Title: 2,3-Dihydroxy-2-methylbutyric acid

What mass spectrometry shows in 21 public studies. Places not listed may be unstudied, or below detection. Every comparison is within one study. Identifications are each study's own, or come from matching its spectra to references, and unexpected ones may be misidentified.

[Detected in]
• blood plasma (Homo sapiens); 7 studies
• skeletal muscle (Bos taurus); 2 studies
• feces (Homo sapiens); 2 studies
• urine (Homo sapiens); 2 studies
• blood serum (Mus musculus); 2 studies
• edible part (Allium cepa); 1 study
• MDCK cells (Canis lupus familiaris); 1 study
• edible part (Capsicum annuum); 1 study
• edible part (Daucus carota); 1 study
• blood serum (Homo sapiens); 1 study
• blood serum (Homo sapiens with Plasmodium falciparum); 1 study
• edible part (Lactuca sativa); 1 study
• edible part (Malus domestica); 1 study
• heart (Mus musculus); 1 study
• cecal contents (Mus musculus); 1 study
• edible part (Musa acuminata); 1 study
• edible part (Ocimum basilicum); 1 study
• edible part (Olea europaea); 1 study
• edible part (Prunus persica); 1 study
• edible part (Pyrus communis); 1 study
• blood plasma (Rattus norvegicus); 1 study
• edible part (Solanum lycopersicum); 1 study
• edible part (Spinacia oleracea); 1 study
• edible part (Zea mays); 1 study
• feces (microbial community with Homo sapiens); 1 study

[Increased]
• amoxicillin vs vehicle [luminal contents of the cecum of C57BL/6 mice]: 5.8× (n=6)
• amoxicillin vs vehicle [luminal contents of the colon of C57BL/6 mice]: 5.6× (n=5)

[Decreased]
• Plasmodium falciparum malaria vs before infection [serum of children]: 1.9× (n=99)
• Plasmodium falciparum infection vs non-infected [serum of children from Burkina Faso]: 1.8× (n=53)
• amoxicillin vs vehicle [luminal contents of the distal small intestine of C57BL/6 mice]: 5.2× (n=6)
• week 4 vs week 1 after diagnosis [stool of people with primary Clostridioides difficile infection]: 5.4× (n=36)
• SLU-PP-915 vs vehicle, both after transverse aortic constriction [heart tissue of mice]: 2.6× (n=5)
• pasture-finished vs grain-finished [cooked pectoralis profundus muscle of Black Angus cattle]: 2.3× (n=17)